Sus scrofa NES – Nestin

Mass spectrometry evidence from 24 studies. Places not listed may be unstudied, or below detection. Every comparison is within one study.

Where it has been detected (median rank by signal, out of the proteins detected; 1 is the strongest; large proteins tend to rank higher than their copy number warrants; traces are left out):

glomerulus — rank 24 of 1400 (1 study)
longissimus dorsi muscle — rank 140 of 5100 (1 study)
endometrium — rank 170 of 5100 (1 study)
left atrium — rank 220 of 5200 (1 study)
breast — rank 160 of 2200 (1 study)
right atrium — rank 250 of 5200 (1 study)
skeletal muscle — rank 130 of 780 (1 study)
fermented sausage (Sus scrofa with Lactococcus lactis) — rank 210 of 1900 (1 study)
heart — rank 240 of 2400 (1 study)
left ventricle — rank 510 of 5000 (1 study)
right ventricle — rank 540 of 5000 (1 study)
anterior pituitary cells — rank 630 of 6400 (1 study)
heart — rank 330 of 1400 (1 study)
lung lower lobe — rank 560 of 3200 (1 study)
lung upper lobe — rank 560 of 2900 (1 study)
airway leukocytes — rank 740 of 2400 (1 study)
granulosa cells — rank 1000 of 3700 (2 studies, 160 to 1800)
lung — rank 1200 of 4200 (2 studies, 230 to 2200)
heart left ventricle — rank 1000 of 2400 (2 studies, 680 to 1300)
lung — rank 1400 of 4600 (1 study)
kidney — rank 1300 of 3300 (1 study)
skeletal muscle — rank 1700 of 3000 (1 study)
artery — rank 1400 of 2100 (1 study)
pancreas — rank 3400 of 6500 (2 studies, 2600 to 4100)
liver — rank 3400 of 5600 (1 study)

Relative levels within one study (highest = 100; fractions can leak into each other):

left atrium 100, right atrium 92, right ventricle 35, left ventricle 33

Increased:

skeletal muscle (tibialis cranialis) of 3.5-month-old pigs | Duchenne muscular dystrophy model (DMD exon 52 deletion) vs wild type | 8.1-fold (n=3)

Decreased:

longissimus dorsi muscle of large-body Lijiang pigs | 6 months vs 0 months old, large-body Lijiang pigs | 8.3-fold (n=3)
longissimus dorsi muscle of small-body Lijiang pigs | 6 months vs 0 months old, small-body Lijiang pigs | 3-fold (n=3)
exudate from pork longissimus lumborum muscle, peptides below 10 kDa | storage at -2 C for 25 days vs fresh | quantified only in fresh (n=3)
exudate from pork longissimus lumborum muscle, peptides below 10 kDa | storage at 4 C for 15 days vs fresh | quantified only in fresh (n=3)

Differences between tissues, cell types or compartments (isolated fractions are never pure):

heart tissue biopsies of pigs | left atrium vs left ventricle | 2.8-fold higher (n=3)
heart tissue biopsies of pigs | right atrium vs right ventricle | 2.6-fold higher (n=3)